**Xenopus tropicalis g3bp1 – GTPase activating protein (SH3 domain) binding protein 1 [F6VEE7]**

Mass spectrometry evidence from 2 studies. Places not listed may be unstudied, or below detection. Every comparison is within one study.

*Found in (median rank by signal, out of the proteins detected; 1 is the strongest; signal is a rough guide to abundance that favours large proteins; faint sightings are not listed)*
embryo: no. 510 of 1900 (1 study)
toe tip: no. 710 of 2300 (1 study)
toe tip with claw: no. 870 of 2100 (1 study)
back skin: no. 990 of 2100 (1 study)

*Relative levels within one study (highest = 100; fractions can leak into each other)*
toe tip 100, toe tip with claw 78, back skin 50

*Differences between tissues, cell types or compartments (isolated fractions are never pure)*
clawless outer toe tips vs back skin [Xenopus tropicalis]: 2-fold higher (n=3)